# Proteome of a laser-microdissected serous tubal intraepithelial carcinoma lesion from human fallopian tube (1 to 254 of 6607)

Serous tubal intraepithelial carcinoma (STIC) is a non-invasive lesion of the fallopian tube epithelium. It is regarded as the main precursor of high-grade serous ovarian cancer. This sample is a STIC lesion cut out of a tissue section by laser microdissection and analysed by label-free data-independent acquisition mass spectrometry.

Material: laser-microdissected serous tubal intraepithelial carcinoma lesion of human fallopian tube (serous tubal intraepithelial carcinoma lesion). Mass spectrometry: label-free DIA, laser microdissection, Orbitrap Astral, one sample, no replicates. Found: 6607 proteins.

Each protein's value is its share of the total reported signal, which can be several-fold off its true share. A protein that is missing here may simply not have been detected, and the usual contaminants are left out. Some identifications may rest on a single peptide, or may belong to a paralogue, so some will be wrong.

| rank | gene name | description | abundance (%) |
| --- | --- | --- | --- |
| 1 | H4C1 | Histone H4 | 4.4 |
| 2 | H2AC20/H2AC18 | Histone H2A type 2-C | 2.1 |
| 3 | KRT18 | Keratin, type I cytoskeletal 18 | 1.6 |
| 4 | ACTB/ACTG1 | Actin, cytoplasmic 1 | 1.6 |
| 5 | H1-4 | Histone H1.4 | 1 |
| 6 | HNRNPA2B1 | Heterogeneous nuclear ribonucleoproteins A2/B1 | 0.84 |
| 7 | VIM | Vimentin | 0.83 |
| 8 | HSPB1 | Heat shock protein beta-1 | 0.7 |
| 9 | H1-5 | Histone H1.5 | 0.69 |
| 10 | PPIA | Peptidyl-prolyl cis-trans isomerase A | 0.65 |
| 11 | TUBA1A | Tubulin alpha-1A chain | 0.62 |
| 12 | ENO1 | Alpha-enolase | 0.61 |
| 13 | PPA1 | Inorganic pyrophosphatase | 0.57 |
| 14 | HSPA8 | Heat shock cognate 71 kDa protein | 0.54 |
| 15 | HSP90AA1 | Heat shock protein HSP 90-alpha | 0.48 |
| 16 | HSP90AB1 | Heat shock protein HSP 90-beta | 0.48 |
| 17 | TUBB | Tubulin beta chain | 0.47 |
| 18 | PRDX1 | Peroxiredoxin-1 | 0.44 |
| 19 | TUBB4B | Tubulin beta-4B chain | 0.43 |
| 20 | TRAP1 | Heat shock protein 75 kDa, mitochondrial | 0.42 |
| 21 | HNRNPK | Heterogeneous nuclear ribonucleoprotein K | 0.41 |
| 22 | NCL | Nucleolin | 0.4 |
| 23 | PFN1 | Profilin-1 | 0.4 |
| 24 | SRSF3 | Serine/arginine-rich splicing factor 3 | 0.37 |
| 25 | KRT8 | Keratin, type II cytoskeletal 8 | 0.37 |
| 26 | HNRNPA1 | Heterogeneous nuclear ribonucleoprotein A1 | 0.36 |
| 27 | PKM | Pyruvate kinase PKM | 0.36 |
| 28 | HNRNPC | Heterogeneous nuclear ribonucleoproteins C1/C2 | 0.32 |
| 29 | KRT19 | Keratin, type I cytoskeletal 19 | 0.31 |
| 30 | PRDX6 | Peroxiredoxin-6 | 0.29 |
| 31 | RPL6 | Large ribosomal subunit protein eL6 | 0.28 |
| 32 | DDX39B | Spliceosome RNA helicase DDX39B | 0.28 |
| 33 | HSPA1A/HSPA1B | Heat shock 70 kDa protein 1A | 0.27 |
| 34 | ATP5F1A | ATP synthase F(1) complex subunit alpha, mitochondrial | 0.26 |
| 35 | HNRNPD | Heterogeneous nuclear ribonucleoprotein D0 | 0.26 |
| 36 | HSPE1 | 10 kDa heat shock protein, mitochondrial | 0.26 |
| 37 | YWHAZ | 14-3-3 protein zeta/delta | 0.26 |
| 38 | RPL18 | Large ribosomal subunit protein eL18 | 0.26 |
| 39 | RPS8 | Small ribosomal subunit protein eS8 | 0.25 |
| 40 | ASRGL1 | Isoaspartyl peptidase/L-asparaginase | 0.25 |
| 41 | H2AC21 | Histone H2A type 2-B | 0.25 |
| 42 | TUBA4A | Tubulin alpha-4A chain | 0.25 |
| 43 | HSP90B1 | Endoplasmin | 0.24 |
| 44 | RPS6 | Small ribosomal subunit protein eS6 | 0.24 |
| 45 | TAF15 | TATA-binding protein-associated factor 2N | 0.24 |
| 46 | RPL13 | Large ribosomal subunit protein eL13 | 0.24 |
| 47 | MDH2 | Malate dehydrogenase, mitochondrial | 0.24 |
| 48 | LMNA | Prelamin-A/C | 0.23 |
| 49 | RPL4 | Large ribosomal subunit protein uL4 | 0.23 |
| 50 | RBMX | RNA-binding motif protein, X chromosome | 0.23 |
| 51 | HBB | Hemoglobin subunit beta | 0.23 |
| 52 | GSTP1 | Glutathione S-transferase P | 0.22 |
| 53 | UBB/UBC/RPS27A/… | Polyubiquitin-B | 0.22 |
| 54 | H2BC11/H2BC17/H2BC3/… | Histone H2B type 1-J | 0.22 |
| 55 | ALB | Albumin | 0.21 |
| 56 | HNRNPU | Heterogeneous nuclear ribonucleoprotein U | 0.21 |
| 57 | SLC25A3 | Solute carrier family 25 member 3 | 0.21 |
| 58 | EZR | Ezrin | 0.2 |
| 59 | RPL23A | Large ribosomal subunit protein uL23 | 0.2 |
| 60 | TRIM28 | Transcription intermediary factor 1-beta | 0.2 |
| 61 | LDHA | L-lactate dehydrogenase A chain | 0.19 |
| 62 | RPS9 | Small ribosomal subunit protein uS4 | 0.19 |
| 63 | HSPD1 | 60 kDa heat shock protein, mitochondrial | 0.19 |
| 64 | ATP5F1B | ATP synthase F(1) complex subunit beta, mitochondrial | 0.18 |
| 65 | KRT7 | Keratin, type II cytoskeletal 7 | 0.18 |
| 66 | SRSF7 | Serine/arginine-rich splicing factor 7 | 0.18 |
| 67 | RAN | GTP-binding nuclear protein Ran | 0.18 |
| 68 | PCBP1 | Poly(rC)-binding protein 1 | 0.18 |
| 69 | RPL12 | Large ribosomal subunit protein uL11 | 0.17 |
| 70 | RPS25 | Small ribosomal subunit protein eS25 | 0.17 |
| 71 | KHSRP | Far upstream element-binding protein 2 | 0.17 |
| 72 | TMPO | Lamina-associated polypeptide 2, isoform alpha | 0.17 |
| 73 | PRDX3 | Thioredoxin-dependent peroxide reductase, mitochondrial | 0.17 |
| 74 | HSPA6 | Heat shock 70 kDa protein 6 | 0.17 |
| 75 | RPL22 | Large ribosomal subunit protein eL22 | 0.16 |
| 76 | EEF2 | Elongation factor 2 | 0.16 |
| 77 | PGK1 | Phosphoglycerate kinase 1 | 0.16 |
| 78 | RACK1 | Small ribosomal subunit protein RACK1 | 0.16 |
| 79 | CFL1 | Cofilin-1 | 0.16 |
| 80 | YWHAE | 14-3-3 protein epsilon | 0.16 |
| 81 | RPL7A | Large ribosomal subunit protein eL8 | 0.15 |
| 82 | GNAI2 | Guanine nucleotide-binding protein G(i) subunit alpha-2 | 0.15 |
| 83 | TPI1 | Triosephosphate isomerase | 0.15 |
| 84 | SNRPD2 | Small nuclear ribonucleoprotein Sm D2 | 0.15 |
| 85 | ANXA2 | Annexin A2 | 0.15 |
| 86 | PHB1 | Prohibitin 1 | 0.14 |
| 87 | HP1BP3 | Heterochromatin protein 1-binding protein 3 | 0.14 |
| 88 | SET | Protein SET | 0.14 |
| 89 | TXN | Thioredoxin | 0.14 |
| 90 | HNRNPM | Heterogeneous nuclear ribonucleoprotein M | 0.14 |
| 91 | TKT | Transketolase | 0.14 |
| 92 | ARPC4 | Actin-related protein 2/3 complex subunit 4 | 0.14 |
| 93 | HSPA5 | Endoplasmic reticulum chaperone BiP | 0.14 |
| 94 | H2BC13 | Histone H2B type 1-L | 0.14 |
| 95 | HSPA9 | Stress-70 protein, mitochondrial | 0.14 |
| 96 | SNRPD3 | Small nuclear ribonucleoprotein Sm D3 | 0.14 |
| 97 | HNRNPA3 | Heterogeneous nuclear ribonucleoprotein A3 | 0.14 |
| 98 | DHX9 | ATP-dependent RNA helicase A | 0.13 |
| 99 | ANXA1 | Annexin A1 | 0.13 |
| 100 | HNRNPR | Heterogeneous nuclear ribonucleoprotein R | 0.13 |
| 101 | RPL27A | Large ribosomal subunit protein uL15 | 0.13 |
| 102 | SAMHD1 | Deoxynucleoside triphosphate triphosphohydrolase SAMHD1 | 0.13 |
| 103 | PSPC1 | Paraspeckle component 1 | 0.13 |
| 104 | IDH1 | Isocitrate dehydrogenase [NADP] cytoplasmic | 0.13 |
| 105 | RNH1 | Ribonuclease inhibitor | 0.13 |
| 106 | ALDOA | Fructose-bisphosphate aldolase A | 0.13 |
| 107 | DLST | Dihydrolipoyllysine-residue succinyltransferase component of 2-oxoglutarate dehydrogenase complex, mitochondrial | 0.13 |
| 108 | LMNB1 | Lamin-B1 | 0.12 |
| 109 | H3-7 | Histone H3-7 | 0.12 |
| 110 | TAGLN2 | Transgelin-2 | 0.12 |
| 111 | SNU13 | NHP2-like protein 1 | 0.12 |
| 112 | ILF2 | Interleukin enhancer-binding factor 2 | 0.12 |
| 113 | PHB2 | Prohibitin-2 | 0.12 |
| 114 | HDGF | Hepatoma-derived growth factor | 0.12 |
| 115 | EIF4H | Eukaryotic translation initiation factor 4H | 0.12 |
| 116 | CS | Citrate synthase, mitochondrial | 0.12 |
| 117 | PCBP2 | Poly(rC)-binding protein 2 | 0.12 |
| 118 | EIF4A1 | Eukaryotic initiation factor 4A-I | 0.12 |
| 119 | XRCC6 | X-ray repair cross-complementing protein 6 | 0.12 |
| 120 | RPLP2 | Large ribosomal subunit protein P2 | 0.12 |
| 121 | ELAVL1 | ELAV-like protein 1 | 0.12 |
| 122 | PRDX5 | Peroxiredoxin-5, mitochondrial | 0.12 |
| 123 | RPS3 | Small ribosomal subunit protein uS3 | 0.12 |
| 124 | DDX23 | Probable ATP-dependent RNA helicase DDX23 | 0.12 |
| 125 | RAB15 | Ras-related protein Rab-15 | 0.12 |
| 126 | RPSA | Small ribosomal subunit protein uS2 | 0.12 |
| 127 | SUB1 | Activated RNA polymerase II transcriptional coactivator p15 | 0.12 |
| 128 | SRSF1 | Serine/arginine-rich splicing factor 1 | 0.12 |
| 129 | DDX17 | Probable ATP-dependent RNA helicase DDX17 | 0.12 |
| 130 | PGLS | 6-phosphogluconolactonase | 0.12 |
| 131 | DSP | Desmoplakin | 0.12 |
| 132 | COX5B | Cytochrome c oxidase subunit 5B, mitochondrial | 0.11 |
| 133 | RPN1 | Dolichyl-diphosphooligosaccharide--protein glycosyltransferase subunit 1 | 0.11 |
| 134 | AHCY | Adenosylhomocysteinase | 0.11 |
| 135 | RBP1 | Retinol-binding protein 1 | 0.11 |
| 136 | NME1 | Nucleoside diphosphate kinase A | 0.11 |
| 137 | RPS16 | Small ribosomal subunit protein uS9 | 0.11 |
| 138 | PARP1 | Poly [ADP-ribose] polymerase 1 | 0.11 |
| 139 | RPL26 | Large ribosomal subunit protein uL24 | 0.11 |
| 140 | PTBP1 | Polypyrimidine tract-binding protein 1 | 0.11 |
| 141 | PAFAH1B3 | Platelet-activating factor acetylhydrolase IB subunit alpha1 | 0.11 |
| 142 | GAPDH | Glyceraldehyde-3-phosphate dehydrogenase | 0.11 |
| 143 | TMEM109 | Voltage-gated monoatomic cation channel TMEM109 | 0.11 |
| 144 | PSME1 | Proteasome activator complex subunit 1 | 0.11 |
| 145 | KATNAL2 | Katanin p60 ATPase-containing subunit A-like 2 | 0.11 |
| 146 | AHNAK | Neuroblast differentiation-associated protein AHNAK | 0.11 |
| 147 | RPLP0 | Large ribosomal subunit protein uL10 | 0.11 |
| 148 | CLIC1 | Chloride intracellular channel protein 1 | 0.11 |
| 149 | FBL | rRNA 2'-O-methyltransferase fibrillarin | 0.11 |
| 150 | ARL6IP5 | PRA1 family protein 3 | 0.11 |
| 151 | GLO1 | Lactoylglutathione lyase | 0.11 |
| 152 | ATP5PO | ATP synthase peripheral stalk subunit OSCP, mitochondrial | 0.11 |
| 153 | API5 | Apoptosis inhibitor 5 | 0.1 |
| 154 | RPL13A | Large ribosomal subunit protein uL13 | 0.1 |
| 155 | ASS1 | Argininosuccinate synthase | 0.1 |
| 156 | GPD2 | Glycerol-3-phosphate dehydrogenase, mitochondrial | 0.1 |
| 157 | MYL6 | Myosin light polypeptide 6 | 0.1 |
| 158 | EEF1A1 | Elongation factor 1-alpha 1 | 0.1 |
| 159 | ANP32A | Acidic leucine-rich nuclear phosphoprotein 32 family member A | 0.1 |
| 160 | RPS28 | Small ribosomal subunit protein eS28 | 0.1 |
| 161 | ANXA5 | Annexin A5 | 0.1 |
| 162 | UBA1 | Ubiquitin-like modifier-activating enzyme 1 | 0.1 |
| 163 | U2AF2 | Splicing factor U2AF 65 kDa subunit | 0.1 |
| 164 | HNRNPDL | Heterogeneous nuclear ribonucleoprotein D-like | 0.1 |
| 165 | SLC25A5 | ADP/ATP translocase 2 | 0.099 |
| 166 | APEX1 | DNA repair nuclease/redox regulator APEX1 | 0.098 |
| 167 | TALDO1 | Transaldolase | 0.097 |
| 168 | NONO | Non-POU domain-containing octamer-binding protein | 0.097 |
| 169 | TRA2A | Transformer-2 protein homolog alpha | 0.097 |
| 170 | BANF1 | Barrier-to-autointegration factor | 0.096 |
| 171 | RPL15 | Large ribosomal subunit protein eL15 | 0.095 |
| 172 | FSCN1 | Fascin | 0.094 |
| 173 | XRCC5 | X-ray repair cross-complementing protein 5 | 0.094 |
| 174 | JUP | Junction plakoglobin | 0.092 |
| 175 | RPS12 | Small ribosomal subunit protein eS12 | 0.092 |
| 176 | SAFB | Scaffold attachment factor B1 | 0.092 |
| 177 | GSR | Glutathione reductase, mitochondrial | 0.092 |
| 178 | ARF4 | ADP-ribosylation factor 4 | 0.091 |
| 179 | CYCS | Cytochrome c | 0.09 |
| 180 | CAPZA1 | F-actin-capping protein subunit alpha-1 | 0.089 |
| 181 | MDH1 | Malate dehydrogenase, cytoplasmic | 0.089 |
| 182 | U2AF1 | Splicing factor U2AF 35 kDa subunit | 0.089 |
| 183 | HNRNPL | Heterogeneous nuclear ribonucleoprotein L | 0.088 |
| 184 | COX6C | Cytochrome c oxidase subunit 6C | 0.088 |
| 185 | H1-0 | Histone H1.0 | 0.088 |
| 186 | GPI | Glucose-6-phosphate isomerase | 0.087 |
| 187 | RPS18 | Small ribosomal subunit protein uS13 | 0.086 |
| 188 | PKP2 | Plakophilin-2 | 0.086 |
| 189 | PRKDC | DNA-dependent protein kinase catalytic subunit | 0.086 |
| 190 | AK2 | Adenylate kinase 2, mitochondrial | 0.086 |
| 191 | GSTO1 | Glutathione S-transferase omega-1 | 0.085 |
| 192 | MACROH2A1 | Core histone macro-H2A.1 | 0.083 |
| 193 | RPL10A | Large ribosomal subunit protein uL1 | 0.083 |
| 194 | CAPNS1 | Calpain small subunit 1 | 0.082 |
| 195 | SLC25A24 | Mitochondrial adenyl nucleotide antiporter SLC25A24 | 0.082 |
| 196 | SNRPB | Small nuclear ribonucleoprotein-associated proteins B and B' | 0.082 |
| 197 | RPS7 | Small ribosomal subunit protein eS7 | 0.082 |
| 198 | HNRNPUL2 | Heterogeneous nuclear ribonucleoprotein U-like protein 2 | 0.082 |
| 199 | SFPQ | Splicing factor, proline- and glutamine-rich | 0.082 |
| 200 | ATP5F1C | ATP synthase F(1) complex subunit gamma, mitochondrial | 0.081 |
| 201 | RPL35 | Large ribosomal subunit protein uL29 | 0.081 |
| 202 | RPS13 | Small ribosomal subunit protein uS15 | 0.081 |
| 203 | RALY | RNA-binding protein Raly | 0.081 |
| 204 | SSRP1 | FACT complex subunit SSRP1 | 0.081 |
| 205 | HBA1 | Hemoglobin subunit alpha | 0.079 |
| 206 | CCT6B | T-complex protein 1 subunit zeta-2 | 0.079 |
| 207 | PSMB1 | Proteasome subunit beta type-1 | 0.079 |
| 208 | PPIB | Peptidyl-prolyl cis-trans isomerase B | 0.079 |
| 209 | CAPS | Calcyphosin | 0.079 |
| 210 | S100A10 | Protein S100-A10 | 0.079 |
| 211 | TUFM | Elongation factor Tu, mitochondrial | 0.078 |
| 212 | ECHS1 | Enoyl-CoA hydratase, mitochondrial | 0.078 |
| 213 | PGRMC1 | Membrane-associated progesterone receptor component 1 | 0.078 |
| 214 | HADHB | Trifunctional enzyme subunit beta, mitochondrial | 0.078 |
| 215 | ATP1A1 | Sodium/potassium-transporting ATPase subunit alpha-1 | 0.077 |
| 216 | MAP4 | Microtubule-associated protein 4 | 0.077 |
| 217 | FLNB | Filamin-B | 0.077 |
| 218 | CANX | Calnexin | 0.077 |
| 219 | IQGAP1 | Ras GTPase-activating-like protein IQGAP1 | 0.077 |
| 220 | CCAR2 | Cell cycle and apoptosis regulator protein 2 | 0.076 |
| 221 | RPS19 | Small ribosomal subunit protein eS19 | 0.076 |
| 222 | CHCHD2P9/CHCHD2 | Putative coiled-coil-helix-coiled-coil-helix domain-containing protein CHCHD2P9, mitochondrial | 0.076 |
| 223 | GSTK1 | Glutathione S-transferase kappa 1 | 0.075 |
| 224 | PABPC1 | Polyadenylate-binding protein 1 | 0.075 |
| 225 | PDIA6 | Protein disulfide-isomerase A6 | 0.075 |
| 226 | SNRNP70 | U1 small nuclear ribonucleoprotein 70 kDa | 0.075 |
| 227 | PDAP1 | 28 kDa heat- and acid-stable phosphoprotein | 0.075 |
| 228 | GANAB | Neutral alpha-glucosidase AB | 0.074 |
| 229 | CCT3 | T-complex protein 1 subunit gamma | 0.074 |
| 230 | RPL34 | Large ribosomal subunit protein eL34 | 0.074 |
| 231 | SSB | Lupus La protein | 0.073 |
| 232 | EEF1G | Elongation factor 1-gamma | 0.073 |
| 233 | ACTN4 | Alpha-actinin-4 | 0.073 |
| 234 | RPL14 | Large ribosomal subunit protein eL14 | 0.073 |
| 235 | NPM1 | Nucleophosmin | 0.073 |
| 236 | RUVBL1 | RuvB-like 1 | 0.073 |
| 237 | SUMO3/SUMO2/SUMO4 | Small ubiquitin-related modifier 3 | 0.073 |
| 238 | RPL7 | Large ribosomal subunit protein uL30 | 0.072 |
| 239 | CRYZ | Quinone oxidoreductase | 0.072 |
| 240 | PEBP1 | Phosphatidylethanolamine-binding protein 1 | 0.072 |
| 241 | CKB | Creatine kinase B-type | 0.072 |
| 242 | HLA-A | HLA class I histocompatibility antigen, A alpha chain | 0.072 |
| 243 | ACADM | Medium-chain specific acyl-CoA dehydrogenase, mitochondrial | 0.072 |
| 244 | RPL11 | Large ribosomal subunit protein uL5 | 0.071 |
| 245 | WDR1 | WD repeat-containing protein 1 | 0.071 |
| 246 | RPL9 | Large ribosomal subunit protein uL6 | 0.07 |
| 247 | COX7A2 | Cytochrome c oxidase subunit 7A2, mitochondrial | 0.07 |
| 248 | EIF4A3 | Eukaryotic initiation factor 4A-III | 0.07 |
| 249 | EEF1B2 | Elongation factor 1-beta | 0.069 |
| 250 | RPS15A | Small ribosomal subunit protein uS8 | 0.069 |
| 251 | HNRNPAB | Heterogeneous nuclear ribonucleoprotein A/B | 0.069 |
| 252 | AIFM1 | Apoptosis-inducing factor 1, mitochondrial | 0.069 |
| 253 | MGST2 | Microsomal glutathione S-transferase 2 | 0.069 |
| 254 | RPS4X | Small ribosomal subunit protein eS4, X isoform | 0.069 |

Histones, keratins 8, 18 and 19, which mark simple epithelia, and chaperones such as HSP90 and HSPA8 rank near the top. Vimentin is also abundant; Müllerian epithelium expresses it, but it may also come partly from adjacent stroma caught in the dissection. Cilia-related proteins such as CFAP298, CCDC40 and RFX3 are detected only at low levels.